Title: LOC691716 40S ribosomal protein S15a in Rattus norvegicus [A0A0G2K6I0]

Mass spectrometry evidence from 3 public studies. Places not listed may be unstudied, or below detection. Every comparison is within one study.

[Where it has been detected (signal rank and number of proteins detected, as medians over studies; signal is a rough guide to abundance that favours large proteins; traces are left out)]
- R28 cells	no. 480 of 4200 (1 study)

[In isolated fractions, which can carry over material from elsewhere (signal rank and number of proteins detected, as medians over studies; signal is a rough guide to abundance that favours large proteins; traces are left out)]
- spleen, extracellular matrix extract	no. 100 of 480 (1 study)
- L6 myoblasts, membranes	no. 1300 of 6200 (1 study)